Title: Bacillus subtilis fabG 3-oxoacyl-[acyl-carrier-protein] reductase FabG

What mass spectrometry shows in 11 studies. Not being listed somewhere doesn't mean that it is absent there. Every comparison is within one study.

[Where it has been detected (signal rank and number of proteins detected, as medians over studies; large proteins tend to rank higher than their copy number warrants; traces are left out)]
  cultured cells | #190 of 1700 (7 studies, 100 to 520)
  pellicle biofilm | #310 of 2500 (1 study)
  spores and germinating cells | #280 of 1500 (1 study)
  spores | #340 of 1300 (1 study)

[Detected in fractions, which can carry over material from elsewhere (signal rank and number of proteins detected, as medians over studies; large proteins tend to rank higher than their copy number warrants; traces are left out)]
  cultured cells, cytosol | #160 of 1100 (1 study)
  cultured cells, soluble fraction | #230 of 1700 (1 study)

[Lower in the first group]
  3% ethanol (60 min) vs untreated [Bacillus subtilis PY79 wild-type cells]: 1.8x (n=3)
  3% ethanol (60 min) vs untreated, in stressosome deletion strain [Bacillus subtilis PY79 cells with clean deletion of rsbRA-rsbS and all other stressosome components]: 1.9x (n=3)
  3% ethanol (60 min) vs untreated, in rsbRA/rsbS stop-codon strain [Bacillus subtilis PY79 cells with stop codons in rsbRA and rsbS and deletion of other stressosome components]: 1.6x (n=3)